**Anti-Myc pull-down of wild-type SHP2 from EGF-stimulated SHP2-knockout human HEK293 cells**

SHP2, encoded by PTPN11, is a protein tyrosine phosphatase with two phosphotyrosine-binding SH2 domains, the N-terminal one of which normally holds it in an auto-inhibited state, and it is a key activator of Ras/MAPK signalling. Myc-tagged wild-type SHP2 was expressed in HEK293 cells lacking endogenous SHP2, and the cells were stimulated for 10 minutes with 100 ng/ml EGF. Myc-tagged protein and its binding partners were then captured on anti-Myc beads and compared with pull-downs from cells given an empty vector.

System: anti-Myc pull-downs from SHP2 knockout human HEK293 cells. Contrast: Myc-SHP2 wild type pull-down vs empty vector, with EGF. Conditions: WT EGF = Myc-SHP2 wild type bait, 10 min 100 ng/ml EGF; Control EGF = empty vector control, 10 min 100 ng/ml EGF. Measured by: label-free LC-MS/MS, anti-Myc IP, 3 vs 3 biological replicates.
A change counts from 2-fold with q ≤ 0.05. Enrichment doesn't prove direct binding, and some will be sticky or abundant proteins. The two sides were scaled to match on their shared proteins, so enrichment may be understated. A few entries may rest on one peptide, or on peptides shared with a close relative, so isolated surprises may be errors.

Of 1398 proteins tested, 1 was enriched.

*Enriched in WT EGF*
* PTPN11 – Tyrosine-protein phosphatase non-receptor type 11 [Q06124] [24×, 3/3 agree]

SHP2 itself, the bait, is the only protein to pass the enrichment test, and no known SHP2 partners reach significance. Conventional immunoprecipitation tends to miss the weak, transient phosphotyrosine-dependent contacts that SH2 and phosphatase domains make, so the lack of significantly enriched partners should not be read as SHP2 lacking interactors.